== AIG1 – Androgen-induced gene 1 protein, Homo sapiens ==

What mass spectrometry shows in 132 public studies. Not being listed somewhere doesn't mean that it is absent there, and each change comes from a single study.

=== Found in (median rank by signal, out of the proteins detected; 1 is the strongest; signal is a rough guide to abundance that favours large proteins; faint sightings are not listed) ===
- subcutaneous adipose tissue: rank 1100 of 3900 (1 study)
- liver: rank 1400 of 4800 (12 studies, middle half 1100 to 1700)
- hepatocytes: rank 1300 of 4100 (7 studies, 760 to 1800)
- thoracic aorta: rank 1700 of 6800 (1 study)
- anterior lens capsule: rank 1900 of 5500 (1 study)
- CaOV3 cells: rank 1900 of 5000 (1 study)
- jejunal enteroids: rank 2200 of 6700 (1 study)
- MFM223 and MDA-MB-231 cells: rank 2500 of 6900 (1 study)
- primary hepatocytes: rank 2100 of 4900 (3 studies, 760 to 2200)
- intestinal organoid monolayers (Homo sapiens with microbial community): rank 2500 of 6300 (1 study)
- hepatocyte spheroids: rank 1800 of 3400 (2 studies)
- NIH:OVCAR-3 cells: rank 2300 of 4900 (1 study)
- liver spheroids: rank 2500 of 5900 (1 study)
- Calu-3 cells (Homo sapiens with Severe acute respiratory syndrome coronavirus 2): rank 2100 of 4000 (1 study)
- HepaRG cells: rank 1600 of 2400 (1 study)
- ovarian tumor: rank 3100 of 8900 (1 study)
- kidney cortex: rank 2300 of 4600 (2 studies, 2000 to 2500)
- kidney organoids: rank 2200 of 4200 (1 study)
- LGG275 astrocytoma cells: rank 2500 of 5300 (1 study)
- iPSC-derived cardioids: rank 2300 of 4600 (1 study)
- prostate cancer organoids: rank 2900 of 7100 (1 study)
- THP-1 cells: rank 2800 of 6100 (4 studies, 2000 to 4300)
- JHOC-5 cells: rank 2900 of 6900 (2 studies, 2400 to 3400)
- KURAMOCHI cells: rank 2600 of 5100 (1 study)
- jejunal enterocytes: rank 2900 of 6200 (1 study)
- metastatic pancreatic ductal adenocarcinoma tumor: rank 3200 of 7000 (1 study)
- bile duct: rank 2600 of 4600 (1 study)
- IGROV1 cells: rank 2700 of 5200 (1 study)
- ES-2 cells: rank 2700 of 4800 (1 study)
- blood neutrophils: rank 2700 of 4500 (2 studies, 1900 to 3500)
- right atrial appendage: rank 2600 of 3900 (1 study)
- Caco-2 cells: rank 3000 of 5200 (1 study)
- OVSAHO cells: rank 2900 of 5000 (1 study)
- head and neck squamous cell carcinoma tumor: rank 4100 of 9200 (1 study)
- left ventricle: rank 3500 of 6700 (2 studies, 2800 to 4200)
- HepG2 cells: rank 3600 of 7200 (9 studies, middle half 2800 to 4800)
- Huh7 cells: rank 3600 of 7100 (4 studies, 1600 to 6000)
- LNCaP cells: rank 3800 of 7800 (2 studies, 3100 to 4500)
- cultured adipocytes: rank 3400 of 6000 (1 study)
- skin: rank 3200 of 5400 (1 study)
- proximal tubular epithelial cells: rank 3500 of 6400 (1 study)
- H441 cells: rank 4000 of 7600 (1 study)
- kidney: rank 3400 of 5400 (2 studies, 2600 to 4200)
- heart: rank 3000 of 4400 (1 study)
- bladder cancer cell lines: rank 3300 of 4900 (1 study)
- iPSC-derived astrocytes (Homo sapiens with JC polyomavirus): rank 4100 of 7600 (1 study)
- iPSC-derived cortical neurons: rank 3200 of 4600 (1 study)
- RCC4 cells: rank 3800 of 6300 (1 study)
- interventricular septum: rank 3500 of 5400 (1 study)
- hepatic stellate cells: rank 3900 of 6400 (1 study)
- HCT116 cells: rank 4200 of 7100 (2 studies, 3800 to 4500)
- dermal fibroblasts: rank 4300 of 7500 (2 studies, 3300 to 5200)
- SU.86.86 cells: rank 4500 of 7900 (1 study)
- HEK293 cells: rank 4500 of 7700 (7 studies, 2800 to 6100)
- T47D cells: rank 3900 of 5900 (1 study)
- peripheral blood mononuclear cells: rank 4100 of 6300 (1 study)
- cultured cancer cells: rank 4700 of 8300 (1 study)
- PC-3 cells: rank 4900 of 9000 (1 study)
- valve interstitial cells: rank 4600 of 7600 (1 study)
- N/TERT-1 keratinocytes: rank 4400 of 6900 (1 study)
- skin organoid epidermis: rank 4400 of 7100 (1 study)
- SW620 cells: rank 4400 of 6700 (2 studies, 4300 to 4400)
- NCI-H660 cells: rank 5200 of 9500 (1 study)
- ARPE-19 cells: rank 4900 of 8300 (1 study)
- induced pluripotent stem cells: rank 4900 of 8100 (3 studies, 3900 to 5400)
- 22Rv1 cells: rank 4700 of 7300 (1 study)
- colorectal tumor: rank 5500 of 10000 (1 study)
- PSN1 cells: rank 5200 of 8900 (1 study)
- HEK293T cells: rank 5000 of 8000 (4 studies, 2800 to 6500)
- MCF10A cells: rank 5200 of 8300 (2 studies, 4200 to 6200)
- SW1463 cells: rank 5400 of 8600 (1 study)
- HT-1080 cells: rank 5600 of 8500 (2 studies, 5400 to 5700)
- MCF7 cells: rank 5800 of 8600 (1 study)
- HT-29 cells: rank 6300 of 9400 (2 studies, 5900 to 6600)

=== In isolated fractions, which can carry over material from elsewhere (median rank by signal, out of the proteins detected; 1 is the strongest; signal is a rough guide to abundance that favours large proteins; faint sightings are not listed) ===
- liver, microsomes: rank 660 of 3800 (1 study)

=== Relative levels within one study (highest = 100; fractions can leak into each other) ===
- hepatocytes 100, Kupffer cells 31, hepatic stellate cells 7, liver sinusoidal endothelial cells 1
- THP-1 cells 100, KG-1a cells 27, HEL92.1.7 cells 24, KG-1 cells 21, down to MM6 cells 12
- white adipose tissue 100, stromal vascular fraction 75
- astrocytes membranes 100, GIN8 cells membranes 82, GIN28 cells membranes 48
- SK-OV-3 cells 100, CaOV3 cells 62, NIH:OVCAR-3 cells 53, JHOC-5 cells 40, down to OVSAHO cells 28
- fractions of HEK293T cells: SEC61b-positive ER membrane vesicles 100, microsomes 14, whole 5

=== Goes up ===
- rosiglitazone vs solvent control, in adipocytes differentiated in culture from stromal vascular fraction cells of human subcutaneous adipose tissue: 7x (n=7)
- MFN2 knockout vs wild type, in human HEK293 cells: 1.6x (n=5)
- RSL3 vs vehicle (DMSO), in human HT-1080 fibrosarcoma cells: 1.5x (n=3)
- replicative senescent vs proliferative, in total lysate of human IMR90 lung fibroblasts: 1.8x (n=4)
- Inflachromene (5 days) vs untreated, in proliferative early-passage human IMR90 lung fibroblasts: 1.7x (n=3)
- replicative senescence vs proliferative, in human IMR90 lung fibroblasts: 1.7x (n=4)
- replicative senescence vs proliferative, both treated with 8 uM Bortezomib for 4 h, in human IMR90 lung fibroblasts: 1.6x (n=4)
- iPSC 201B7 vs parental dermal fibroblasts, in human induced pluripotent stem cells 201B7 vs human dermal fibroblasts HDF1388 in culture: 1.6x (n=3)
- day 60 vs day 5 of maturation, wild type, in human iPSC-derived cardiomyocytes: 5.7x (n=3)
- day 60 vs day 5 of maturation, cTnC D65A mutant, in human iPSC-derived cardiomyocytes: 41x (n=3)
- day 17 of differentiation vs day 0, in human induced pluripotent stem cells differentiated into keratinocytes in culture: 2.4x (n=5)
- apical-out suspension culture vs Matrigel culture, both in differentiation medium for 6 days, in human jejunal enteroids derived from adult stem cells: 2.1x (n=4)
- differentiation day 2 (48 h) vs proliferating myoblasts (day -1), in immortalized human KM155C25 skeletal muscle satellite cells: 1.7x (n=3)
- differentiation day 3 (72 h) vs proliferating myoblasts (day -1), in immortalized human KM155C25 skeletal muscle satellite cells: 2.5x (n=3)
- differentiation day 4 (96 h) vs proliferating myoblasts (day -1), in immortalized human KM155C25 skeletal muscle satellite cells: 2.7x (n=3)
- hepatocellular carcinoma vs intrahepatic cholangiocarcinoma on normal liver, in fresh-frozen tumour tissue from patients with liver or bile duct cancers: 6x (n=6)
- compound T (48 h) vs DMSO, in human LNCaP cells: 2.4x (n=3)
- 3T3-L1A-derived extracellular vesicles (2 µg/ml, 48 h) vs untreated, in human MCF-7 breast cancer cells: 2.8x (n=9)
- long-term estrogen-deprived (LTED) vs parental, both serum-starved and unstimulated, in human MCF7 breast cancer cells: 2.9x (n=3)
- tamoxifen-resistant (TAMR) vs parental, both serum-starved and unstimulated, in human MCF7 breast cancer cells: 2.8x (n=3)
- RMC-7977 (168 h) vs DMSO, in human PANC-1 pancreatic cancer cells: 2.3x (n=3)
- rosiglitazone vs DMSO (8 days), in in vitro differentiated human SGBS adipocytes: 1.8x (n=3)
- 10 µM TCBPS vs DMSO (8 days), in in vitro differentiated human SGBS adipocytes: 1.5x (n=4)

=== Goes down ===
- influenza A virus infection (18 h) vs mock, in human A549 cells: quantified only in mock (n=3)
- embryoid body differentiation vs undifferentiated stem cells, in embryoid bodies differentiated from human HS980 embryonic stem cells vs human HS980 embryonic stem cells: 1.7x (n=3)
- day 34 vs day 22 of differentiation, in kidney organoids differentiated from human induced pluripotent stem cells: 3.3x (n=3)
- hepatocellular carcinoma tumor vs adjacent non-tumor tissue, in liver tissue from patients with hepatocellular carcinoma: 2.1x (n=124)
- hepatocellular carcinoma tumor vs matched adjacent non-tumor tissue, in liver tissue of hepatocellular carcinoma patients: 2.5x (n=8)
- severe alcohol-related hepatitis vs healthy liver, in RIPA-soluble protein fraction of human liver tissue: 2.8x (n=11)
- severe alcohol-related hepatitis vs healthy liver, in RIPA-insoluble protein fraction of human liver tissue: 3.8x (n=11)
- A-83-01 vs no inhibitor, both with TGFb, in human LX2 hepatic stellate cells: 1.6x (n=3)
- 25% cell-free amniotic fluid vs none, both with TGFb, in human LX2 hepatic stellate cells: 2.2x (n=3)
- olaparib plus abiraterone (24 h) vs untreated, in patient-derived organoids from metastatic prostate cancer (line B110L): 1.7x (n=2)
- 12 h after enzymatic dissociation vs undissociated monolayer, in human induced pluripotent stem cell-derived retinal pigment epithelium monolayers: 1.3x (n=3)
- 48 h after enzymatic dissociation vs undissociated monolayer, in human induced pluripotent stem cell-derived retinal pigment epithelium monolayers: 1.5x (n=3)
- PMA-differentiated M0 macrophages vs undifferentiated THP-1 monocytes, in PMA-differentiated human THP-1 macrophages vs human THP-1 cells: 2.6x (n=3)

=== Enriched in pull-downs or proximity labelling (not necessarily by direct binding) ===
- SLC6A8 wild-type pull-down vs GFP alone, in Strep-Tactin pull-downs from human HEK293 Jump-In cells expressing Strep-HA tagged bait: quantified only in SLC6A8 WT (n=2)
- N3pSof probe (100 µM) vs DMSO, in probe-labelled protein enrichments from human HEK293T cells: 16x (n=4)
- N3pSof probe (200 µM) vs DMSO, in probe-labelled protein enrichments from human HEK293T cells: 22x (n=4)
- WEL028 (1 µM, 48 h) probe pull-down vs DMSO vehicle, FES S700C knock-in, in WEL028 probe streptavidin pull-downs from human HL-60 cells differentiated towards macrophages with PMA (16 nM, 48 h): quantified only in S700C WEL028 (n=3)
- wild-type envelope pull-down vs control pull-down, in anti-FLAG pull-downs from human Huh7 cells expressing FLAG-tagged dengue virus envelope protein: 11x (n=3)
- E273T envelope pull-down vs control pull-down, in anti-FLAG pull-downs from human Huh7 cells expressing FLAG-tagged dengue virus envelope protein: 11x (n=3)
- OB-b3 probe (1 µM) vs null probe (20 µM), in biotin-azide Neutravidin pull-downs of photo-crosslinked probe-labelled proteins from human SJSA-1 cells: quantified only in OB-b3 probe (n=4)

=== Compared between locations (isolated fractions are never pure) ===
- hepatic stellate cells vs hepatocytes, in Homo sapiens: 13x lower (n=3)
- KURAMOCHI vs CAOV3 cells, in Homo sapiens: 1.7x lower (n=6)
- CD44-negative GLAST-negative oligodendrocyte-like cells vs CD44-positive GLAST-positive astrocyte-like cells, in sorted cells of the IDH1-mutant astrocytoma-derived line LGG275 after growth factor withdrawal: 2.2x lower (n=3)
- liver sinusoidal endothelial cells vs hepatocytes, in Homo sapiens: 200x lower (n=3)